== Peroxisomal Membrane Protein related (pmp-5), Caenorhabditis elegans [H2L034] ==

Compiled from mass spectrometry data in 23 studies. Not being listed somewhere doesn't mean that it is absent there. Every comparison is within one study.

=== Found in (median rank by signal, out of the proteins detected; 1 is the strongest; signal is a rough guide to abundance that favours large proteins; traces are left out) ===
intestine — no. 190 of 2100 (1 study)
young adult — no. 490 of 4900 (3 studies, 420 to 940)
whole animal — no. 720 of 5000 (3 studies, 500 to 2200)
whole organism — no. 850 of 4100 (6 studies, 740 to 3100)
adult worm — no. 630 of 2100 (1 study)
whole body — no. 1400 of 5100 (4 studies, 710 to 2200)
larva — no. 1300 of 3300 (1 study)

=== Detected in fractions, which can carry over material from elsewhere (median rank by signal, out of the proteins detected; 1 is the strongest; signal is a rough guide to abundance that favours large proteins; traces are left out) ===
whole animal, insoluble fraction — no. 800 of 3900 (1 study)
whole animal, polysomes — no. 700 of 2900 (1 study)

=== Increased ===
whole daf-2(e1370) mutant Caenorhabditis elegans larvae; L3 larvae (exiting dauer) vs dauer larvae: quantified only in L3 larva (n=3)

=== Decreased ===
single whole adult Caenorhabditis elegans worms; adult day 10 vs adult day 1: 7.5-fold (n=10)
single whole adult Caenorhabditis elegans worms; adult day 5 vs adult day 1: 5-fold (n=11)
whole L1 larvae of Caenorhabditis elegans (wild type N2); UV-B (60 mJ/cm2, 6 h) vs mock treatment: 4.4-fold (n=5)
whole L1 larvae of Caenorhabditis elegans lin-52(n771) mutants; UV-B (60 mJ/cm2, 6 h) vs mock treatment: 4.9-fold (n=5)
polysome fraction of Caenorhabditis elegans; GCN1 mutant vs wild type, young: 2-fold (n=3)
whole Caenorhabditis elegans worms; ufd-3 mutant vs wild type: 1.7-fold (n=3)
soluble fraction of lysate from non-synchronized hsp-17 deletion Caenorhabditis elegans heated at 37 °C; added Hsp17 vs no added chaperone: 1.5-fold (n=4)
soluble fraction of lysate from non-synchronized hsp-17 deletion Caenorhabditis elegans heated at 37 °C; added Sip1 vs no added chaperone: 1.9-fold (n=4)
whole adult C. elegans worms; day 5 vs day 1 of adulthood, wild type: 1.7-fold (n=4)
whole adult C. elegans worms; day 15 vs day 1 of adulthood, wild type: 2.4-fold (n=4)
whole adult Caenorhabditis elegans worms fed E. coli HT115; tif-1A RNAi vs control RNAi at adult day 12: 1.5-fold (n=5)
whole adult Caenorhabditis elegans worms fed E. coli HT115; adult day 12 vs adult day 2, both control RNAi: 1.5-fold (n=5)

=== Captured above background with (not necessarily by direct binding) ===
streptavidin pull-downs from whole-worm lysates of Caenorhabditis elegans; SUTU-7::TurboID pull-down vs rab-3 promoter TurboID control pull-down: 40-fold (n=3)

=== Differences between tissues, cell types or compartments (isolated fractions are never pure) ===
Caenorhabditis elegans; gonad vs intestine, single-worm tissue: 210-fold lower (n=6)
Caenorhabditis elegans; gonad vs intestine, tissue pooled from five worms: 570-fold lower (n=4)